## zf-Tim10_DDP domain-containing protein (TIMM10B) in Gallus gallus

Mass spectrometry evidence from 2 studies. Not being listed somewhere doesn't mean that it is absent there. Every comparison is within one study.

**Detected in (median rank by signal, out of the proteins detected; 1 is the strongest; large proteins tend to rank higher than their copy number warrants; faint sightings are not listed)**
- chondrogenic micromass culture: no. 4100 of 5900 (1 study)

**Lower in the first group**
- day 15 vs day 1 of chondrogenic culture [chondrogenic micromass cultures from chicken embryonic limb bud chondroprogenitor cells]: 2.1x (n=3)
- day 6 vs day 1 of chondrogenic culture [chondrogenic micromass cultures from chicken embryonic limb bud chondroprogenitor cells]: 1.6x (n=3)

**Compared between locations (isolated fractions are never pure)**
- migrasomes (collagen) vs cell body [Gallus gallus embryo cells]: 1.8x higher (n=3)
- migrasomes (trypsin) vs cell body [Gallus gallus embryo cells]: 2x higher (n=2)